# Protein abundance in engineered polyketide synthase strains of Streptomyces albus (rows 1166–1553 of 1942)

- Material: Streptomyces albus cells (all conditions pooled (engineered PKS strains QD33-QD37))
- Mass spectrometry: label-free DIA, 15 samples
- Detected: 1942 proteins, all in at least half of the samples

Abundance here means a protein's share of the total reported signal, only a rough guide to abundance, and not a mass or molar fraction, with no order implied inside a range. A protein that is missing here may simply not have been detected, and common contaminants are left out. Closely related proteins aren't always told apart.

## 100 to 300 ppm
gene_name,protein
acpP,Acyl carrier protein
cysC,Adenylyl-sulfate kinase
egtC,Gamma-glutamyl-hercynylcysteine sulfoxide hydrolase
fmt,Methionyl-tRNA formyltransferase
glmM,Phosphoglucosamine mutase
gmk,Guanylate kinase
mqnC,Cyclic dehypoxanthine futalosine synthase
nuoH,NADH-quinone oxidoreductase subunit H
nusB,Transcription antitermination protein NusB
SSHG_00011,Transcriptional regulator
SSHG_00072,Extracellular ligand-binding receptor
SSHG_00083,Aminotransferase
SSHG_00275,Thioredoxin
SSHG_00285,Succinate dehydrogenase/fumarate reductase iron-sulfur subunit
SSHG_00410,3-ketoacyl-(Acyl-carrier-protein) reductase
SSHG_00506,D-alanyl-D-alanine dipeptidase
SSHG_00534,AsnC-family transcriptional regulator
SSHG_00631,HIT family protein
SSHG_00757,Uncharacterized protein
SSHG_00771,Zinc metalloprotease
SSHG_00911,Hydrolase
SSHG_00927,Dehydrogenase
SSHG_01040,Methylated-DNA--protein-cysteine methyltransferase
SSHG_01126,Phospholipase D
SSHG_01139,Pyridoxal phosphate homeostasis protein
SSHG_01221,Uncharacterized protein
SSHG_01239,GntR-family transcriptional regulator
SSHG_01295,MalR repressor protein
SSHG_01334,Oxidoreductase
SSHG_01342,AMP-dependent synthetase and ligase
SSHG_01412,Uncharacterized protein
SSHG_01467,ABC transporter ATP-binding protein
SSHG_01490,Uncharacterized protein
SSHG_01731,Acyl-CoA dehydrogenase
SSHG_01776,Mutase
SSHG_01909,Adenylate cyclase
SSHG_01987,Lipid A-myristate beta-hydroxylase
SSHG_02057,Uncharacterized protein
SSHG_02150,Lipase
SSHG_02277,Polyprenyl diphosphate synthase
SSHG_02484,Transcription regulator
SSHG_02541,GntR-family transcriptional regulator
SSHG_02548,Uncharacterized protein
SSHG_02628,Secreted 5'-nucleotidase
SSHG_02770,Uncharacterized protein
SSHG_02822,Iron-sulfur-binding reductase
SSHG_02994,Transcriptional regulator
SSHG_03069,Uncharacterized protein
SSHG_03090,Integral membrane protein
SSHG_03147,Uncharacterized protein
SSHG_03200,Ion-transporting ATPase
SSHG_03203,Beta-lactamase domain-containing protein
SSHG_03399,Major facilitator superfamily transporter MFS_1
SSHG_03401,Uncharacterized protein
SSHG_03581,Acyl-CoA oxidase
SSHG_03684,TetR-family transcriptional regulator
SSHG_03899,Lantibiotic biosynthesis protein
SSHG_03994,DNA-binding protein
SSHG_04003,Uncharacterized protein
SSHG_04146,MBL fold metallo-hydrolase
SSHG_04154,Bacterioferritin comigratory protein
SSHG_04199,NAD-binding protein
SSHG_04200,Decarboxylase
SSHG_04255,Dipeptidase
SSHG_04286,Hydrolase
SSHG_04307,Peptidase
SSHG_04490,Transport system kinase
SSHG_04782,Peptide transport system permease
SSHG_04893,LacI family transcription regulator
SSHG_04908,Acyl-CoA synthetase
SSHG_04950,ABC transporter ATP-binding protein
SSHG_05047,Uncharacterized protein
SSHG_05135,Crispr-associated protein
SSHG_05147,Transmembrane protein
SSHG_05181,Uncharacterized protein
SSHG_05194,DNA polymerase III subunit epsilon
SSHG_05234,Transmembrane transporter
SSHG_05237,Deoxyribodipyrimidine photolyase
SSHG_05318,Drug resistance transporter EmrB/QacA subfamily
SSHG_05323,"TDP-4-keto-6-deoxy-glucose 3,4-isomerase"
SSHG_05372,Sugar kinase
SSHG_05578,Uncharacterized protein
SSHG_05638,Transcriptional accessory protein
SSHG_05670,GAF domain-containing protein
SSHG_05884,Phosphoenolpyruvate-protein phosphotransferase
thiL,Thiamine-monophosphate kinase

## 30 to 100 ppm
gene,protein
argR,Arginine repressor
aroA,3-phosphoshikimate 1-carboxyvinyltransferase
aroK,Shikimate kinase
bioA,Adenosylmethionine-8-amino-7-oxononanoate aminotransferase
cobT,Nicotinate-nucleotide--dimethylbenzimidazole phosphoribosyltransferase
dnaX,DNA polymerase III subunit gamma/tau
gpsA,Glycerol-3-phosphate dehydrogenase
hutH,Histidine ammonia-lyase
ispD,2-C-methyl-D-erythritol 4-phosphate cytidylyltransferase
ispG,4-hydroxy-3-methylbut-2-en-1-yl diphosphate synthase (flavodoxin)
ispH,4-hydroxy-3-methylbut-2-enyl diphosphate reductase
leuA,2-isopropylmalate synthase
lgt,Prolipoprotein diacylglyceryl transferase
menG,Demethylmenaquinone methyltransferase
mqnA,Chorismate dehydratase
mshB,1D-myo-inositol 2-acetamido-2-deoxy-alpha-D-glucopyranoside deacetylase
murQ,N-acetylmuramic acid 6-phosphate etherase
nadE,Glutamine-dependent NAD(+) synthetase
nrdR,Transcriptional repressor NrdR
nucS,Endonuclease NucS
nuoD,NADH-quinone oxidoreductase subunit D
prfA,Peptide chain release factor 1
proB,Glutamate 5-kinase
purE,N5-carboxyaminoimidazole ribonucleotide mutase
purF,Amidophosphoribosyltransferase
radA,DNA repair protein RadA
recG,ATP-dependent DNA helicase RecG
recX,Regulatory protein RecX
rimO,Ribosomal protein S12 methylthiotransferase RimO
rnz,Ribonuclease Z
rph,Ribonuclease PH
rsmA,Ribosomal RNA small subunit methyltransferase A
rsmI,Ribosomal RNA small subunit methyltransferase I
ruvA,Holliday junction ATP-dependent DNA helicase RuvA
secD,Protein translocase subunit SecD
secF,Protein-export membrane protein SecF
selD,"Selenide, water dikinase"
SSHG_00060,2-succinylbenzoate-CoA ligase
SSHG_00129,ABC transporter ATP-binding protein
SSHG_00130,ABC transporter ATP-binding protein
SSHG_00134,Acyl-CoA dehydrogenase
SSHG_00171,Integral membrane protein
SSHG_00232,Mandelate racemase/muconate lactonizing protein
SSHG_00274,Oxidoreductase
SSHG_00278,Glutamate--cysteine ligase
SSHG_00327,Regulatory protein
SSHG_00351,TetR-family transcriptional regulator
SSHG_00384,DNA-binding protein
SSHG_00403,Hydrolase
SSHG_00449,Monooxygenase
SSHG_00454,3-ketoacyl-(ACP) reductase
SSHG_00457,HipA domain-containing protein
SSHG_00458,Iron-sulfur protein
SSHG_00479,Secreted protein
SSHG_00485,Uncharacterized protein
SSHG_00532,Glycosyl transferase
SSHG_00548,Riboflavin synthase subunit alpha
SSHG_00549,Riboflavin biosynthesis protein RibD
SSHG_00561,Inositol-5-monophosphate dehydrogenase
SSHG_00563,Uncharacterized protein
SSHG_00615,PpGpp synthetase
SSHG_00643,Acetyltransferase
SSHG_00649,Transcriptional regulator
SSHG_00657,Lipoprotein
SSHG_00697,Uncharacterized protein
SSHG_00705,Integral membrane protein
SSHG_00742,Lipoprotein
SSHG_00747,
SSHG_00774,Lipoprotein oligopeptide binding protein
SSHG_00785,Uncharacterized protein
SSHG_00789,ATP/GTP-binding protein
SSHG_00790,Oxidoreductase
SSHG_00812,Phosphotransferase
SSHG_00814,TetR-family transcriptional regulator
SSHG_00816,Dehydrogenase
SSHG_00827,TetR-family transcriptional regulator
SSHG_00835,GntR-family transcriptional regulator
SSHG_00880,Predicted protein
SSHG_00883,Uncharacterized protein
SSHG_00892,Pseudouridine synthase
SSHG_00907,DNA repair protein RecN
SSHG_00913,Tetratricopeptide TPR_4
SSHG_00918,Phospholipid-binding protein
SSHG_00961,Uncharacterized protein
SSHG_00974,"Cob(I)yrinic acid a,c-diamide adenosyltransferase"
SSHG_00981,Aspartate aminotransferase
SSHG_00986,NADH:flavin oxidoreductase
SSHG_00992,Tellurium resistance protein TerZ
SSHG_01025,Putative gluconeogenesis factor
SSHG_01133,DNA-binding protein
SSHG_01164,Transcriptional regulatory protein
SSHG_01177,Two-component system regulator
SSHG_01179,1-acylglycerol-3-phosphate O-acyltransferase
SSHG_01187,Uncharacterized protein
SSHG_01188,Acyl-CoA synthetase
SSHG_01194,RNA-binding protein
SSHG_01195,Uncharacterized protein
SSHG_01223,Cation/multidrug efflux protein
SSHG_01247,NAD dependent epimerase/dehydratase family
SSHG_01288,TetR-family transcriptional regulator
SSHG_01327,Uncharacterized protein
SSHG_01347,Uncharacterized protein
SSHG_01376,Secreted protein
SSHG_01384,Peptidase inhibitor
SSHG_01399,Uncharacterized protein
SSHG_01403,Uncharacterized protein
SSHG_01404,Uncharacterized protein
SSHG_01405,ATP/GTP-binding protein
SSHG_01406,Uncharacterized protein
SSHG_01417,Two component system sensor kinase
SSHG_01466,ABC transporter
SSHG_01526,Metalloprotease
SSHG_01529,Cytidine deaminase
SSHG_01542,Adenine deaminase
SSHG_01550,Ribosomal RNA small subunit methyltransferase E
SSHG_01563,YceI family protein
SSHG_01568,Secreted protein
SSHG_01659,PknB-group protein kinase
SSHG_01660,PknB-group protein kinase
SSHG_01669,ABC transporter ATP-binding protein
SSHG_01710,Secreted tripeptidyl aminopeptidase
SSHG_01714,Agmatinase
SSHG_01747,Siderophore-interacting protein
SSHG_01752,Uncharacterized protein
SSHG_01764,Sugar binding secreted protein
SSHG_01767,Beta-glucosidase
SSHG_01801,DUF1707 domain-containing protein
SSHG_01820,Integral membrane protein
SSHG_01839,Uncharacterized protein
SSHG_01854,Uncharacterized protein
SSHG_01875,Thioredoxin domain-containing protein
SSHG_01912,Predicted protein
SSHG_01922,Purine nucleoside phosphorylase
SSHG_01924,Integral membrane protein
SSHG_01956,Cytidine deaminase
SSHG_01957,Sugar ABC transporter integral membrane protein
SSHG_01976,Uncharacterized protein
SSHG_01998,Succinate dehydrogenase cytochrome b-556 subunit
SSHG_01999,Succinate dehydrogenase hydrophobic membrane anchor protein
SSHG_02014,D-alanyl-D-alanine carboxypeptidase
SSHG_02097,Uncharacterized protein
SSHG_02105,Uncharacterized protein
SSHG_02117,PknB-group protein kinase
SSHG_02216,Transcriptional regulator
SSHG_02241,YccF domain-containing protein
SSHG_02286,Helicase
SSHG_02289,NADH dehydrogenase subunit L
SSHG_02302,Electron transfer oxidoreductase
SSHG_02336,Predicted protein
SSHG_02338,Predicted protein
SSHG_02406,Acyltransferase
SSHG_02449,Histidine kinase
SSHG_02465,L-allo-threonine aldolase
SSHG_02466,Two-component system response regulator
SSHG_02485,Membrane protein
SSHG_02493,Surfactin synthetase subunit 2
SSHG_02494,Surfactin synthetase subunit 2
SSHG_02577,Esterase
SSHG_02578,Monooxygenase
SSHG_02608,Uncharacterized protein
SSHG_02650,
SSHG_02681,Glutamate dehydrogenase
SSHG_02691,Phosphate transport system permease protein PstA
SSHG_02744,Uncharacterized protein
SSHG_02747,Uncharacterized protein
SSHG_02813,Purine phosphoribosyltransferase
SSHG_02848,ABC transporter substrate-binding periplasmic transporter
SSHG_02906,Secreted penicillin-binding protein
SSHG_02916,Regulatory protein
SSHG_02946,Partitioning or sporulation protein
SSHG_02992,Beta-lactamase
SSHG_03027,Uncharacterized protein
SSHG_03028,Secreted protein
SSHG_03070,Uncharacterized protein
SSHG_03072,Oxidoreductase
SSHG_03118,Uncharacterized protein
SSHG_03127,Uncharacterized protein
SSHG_03128,Sporulation associated protein
SSHG_03133,Magnesium or manganese-dependent protein phosphatase
SSHG_03141,Uncharacterized protein
SSHG_03183,PknB-group protein kinase
SSHG_03186,Uncharacterized protein
SSHG_03188,DUF1707 domain-containing protein
SSHG_03230,Uncharacterized protein
SSHG_03233,rRNA or tRNA methyltransferase
SSHG_03261,Histidine triad protein
SSHG_03361,Sensor kinase
SSHG_03374,Integral membrane protein
SSHG_03375,HlyC/CorC family transporter
SSHG_03385,Uncharacterized protein
SSHG_03546,Uncharacterized protein
SSHG_03570,ATP-dependent DNA helicase
SSHG_03607,MarR-family transcriptional regulator
SSHG_03617,Uncharacterized protein
SSHG_03633,Uncharacterized protein
SSHG_03642,Uncharacterized protein
SSHG_03680,Monooxygenase
SSHG_03691,AfsR protein
SSHG_03757,Predicted protein
SSHG_03775,3-hydroxybutyryl-CoA dehydrogenase
SSHG_03836,Uncharacterized protein
SSHG_03845,Deoxyribonuclease
SSHG_03852,Two-component system response regulator
SSHG_03857,Galactokinase
SSHG_03881,Uncharacterized protein
SSHG_03882,Oxidoreductase
SSHG_03902,Transport permease protein
SSHG_03909,
SSHG_03918,Lipoprotein
SSHG_03930,DUF501 domain-containing protein
SSHG_03931,Hydrolase
SSHG_03949,Predicted protein
SSHG_03997,Transcriptional regulator
SSHG_04005,Nucleotide phosphorylase
SSHG_04012,Integral membrane regulatory protein
SSHG_04020,Mannose-6-phosphate isomerase
SSHG_04021,Mannose-6-phosphate isomerase
SSHG_04094,Dehydrogenase
SSHG_04136,Nicotinamidase
SSHG_04142,Uncharacterized protein
SSHG_04177,Oxidoreductase
SSHG_04183,Glucanase
SSHG_04195,Amino acid ABC transporter permease
SSHG_04196,"Probable amino acid ABC transporter, solute-binding component"
SSHG_04218,Uncharacterized protein
SSHG_04250,Ferredoxin
SSHG_04273,Iron-sulfur cluster carrier protein
SSHG_04278,Uncharacterized protein
SSHG_04280,Uncharacterized protein
SSHG_04308,Hydrolase
SSHG_04309,Uncharacterized protein
SSHG_04317,Uncharacterized protein
SSHG_04319,Uncharacterized protein
SSHG_04326,Uncharacterized protein
SSHG_04351,Sugar ABC transporter solute-binding protein
SSHG_04357,Two-component system sensor kinase
SSHG_04381,Uncharacterized protein
SSHG_04415,Uncharacterized protein
SSHG_04532,Glycosidase
SSHG_04577,Binding-protein-dependent transport system inner membrane component
SSHG_04581,Zinc D-Ala-D-Ala carboxypeptidase
SSHG_04588,Cytokinin riboside 5'-monophosphate phosphoribohydrolase
SSHG_04608,Integral membrane phosphodiesterase
SSHG_04629,Uncharacterized protein
SSHG_04659,Uncharacterized protein
SSHG_04660,5-carboxymethyl-2-hydroxymuconate delta-isomerase
SSHG_04682,Uncharacterized protein
SSHG_04746,Uncharacterized protein
SSHG_04821,Uncharacterized protein
SSHG_04823,Uncharacterized protein
SSHG_04855,PpGpp synthetase/hydrolase
SSHG_04859,Secreted protein
SSHG_04875,Uncharacterized protein
SSHG_04882,DNA hydrolase with mutT domain-containing protein
SSHG_04903,GntR-family transcriptional regulator
SSHG_04906,Phosphocarrier protein hpr
SSHG_04909,Uncharacterized protein
SSHG_04910,Phosphodiesterase
SSHG_04929,ABC transporter ATP-binding protein
SSHG_04933,Uncharacterized protein
SSHG_04937,RNA methyltransferase
SSHG_04956,Zinc-binding dehydrogenase
SSHG_04969,Uncharacterized protein
SSHG_05072,Transcriptional regulator
SSHG_05075,Uncharacterized protein
SSHG_05151,ABC transporter permease
SSHG_05167,Protoporphyrinogen oxidase
SSHG_05179,ATP/GTP-binding protein
SSHG_05195,Aminoglycoside phosphotransferase
SSHG_05209,Sulfate adenylyltransferase
SSHG_05218,Alcohol dehydrogenase
SSHG_05255,Uncharacterized protein
SSHG_05288,Uncharacterized protein
SSHG_05292,Uricase
SSHG_05303,Transcriptional regulator
SSHG_05312,HipA-like kinase domain-containing protein
SSHG_05326,Salicylate hydroxylase
SSHG_05327,Phenazine biosynthesis protein PhzE
SSHG_05328,Phenazine biosynthesis protein PhzD
SSHG_05343,Predicted protein
SSHG_05346,Predicted protein
SSHG_05351,Uncharacterized protein
SSHG_05369,ABC transporter sugar-binding lipoprotein
SSHG_05371,Sugar ABC transporter ATP-binding protein
SSHG_05431,Gamma-glutamyltranspeptidase
SSHG_05469,TetR-family transcriptional regulator
SSHG_05517,4a-hydroxytetrahydrobiopterin dehydratase
SSHG_05642,Enoyl coA hydratase
SSHG_05643,Regulatory protein
SSHG_05648,Glycerol 1-phosphate dehydrogenase
SSHG_05652,ABC transporter ATP-binding component
SSHG_05672,Lysophospholipase L2
SSHG_05677,Transketolase A subunit
SSHG_05697,3-hydroxybutyryl-CoA dehydrogenase
SSHG_05734,Uncharacterized protein
SSHG_05781,ABC-type Fe3+-hydroxamate transport system
SSHG_05822,Uncharacterized protein
tatA,Sec-independent protein translocase protein TatA
tilS,tRNA(Ile)-lysidine synthase
tsaD,tRNA N6-adenosine threonylcarbamoyltransferase
ureF,Urease accessory protein UreF
ybeY,Endoribonuclease YbeY